Os12g0129400, Os12g0129400 protein in Oryza sativa

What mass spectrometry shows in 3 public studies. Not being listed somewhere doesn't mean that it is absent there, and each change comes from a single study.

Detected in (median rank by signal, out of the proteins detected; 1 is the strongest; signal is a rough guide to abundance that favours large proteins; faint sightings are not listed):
- leaf — rank 4100 of 7500 (3 studies, 3200 to 4500)
- seed — rank 3800 of 6000 (1 study)

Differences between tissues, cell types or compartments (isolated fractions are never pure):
- seed vs leaf [Oryza sativa]: 1.6x lower (n=3)